Title: Liver sphingolipids in human non-alcoholic steatohepatitis compared with normal liver

Liver biopsies taken during surgery from patients with non-alcoholic steatohepatitis (NASH) were compared with biopsies showing normal histology. Sphingolipids were measured by targeted mass spectrometry. NASH is the inflammatory stage of fatty liver disease, with hepatocyte injury on top of fat accumulation.

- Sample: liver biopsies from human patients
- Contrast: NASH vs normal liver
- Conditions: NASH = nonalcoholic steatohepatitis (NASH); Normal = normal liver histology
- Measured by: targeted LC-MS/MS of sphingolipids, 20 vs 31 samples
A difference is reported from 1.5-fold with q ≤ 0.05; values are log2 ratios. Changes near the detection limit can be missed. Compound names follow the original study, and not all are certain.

Of 97 compounds tested, 5 were higher and none lower in “NASH” than in “Normal”.

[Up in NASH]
- Cer 18:1;O/20:0  +0.9, 17/20 agree
- Cer 18:1;O/24:1  +0.8, 18/20 agree
- Cer 18:1;O/24:0  +0.7, 16/20 agree
- Sphinganine  +0.7, 17/20 agree
- Cer 18:1;O/22:0  +0.6, 17/20 agree

Four of the five increased species are 1-deoxyceramides, atypical sphingolipids made when serine palmitoyltransferase uses alanine. The sphingoid base sphinganine also rises. Levels vary considerably between individual patients within each group.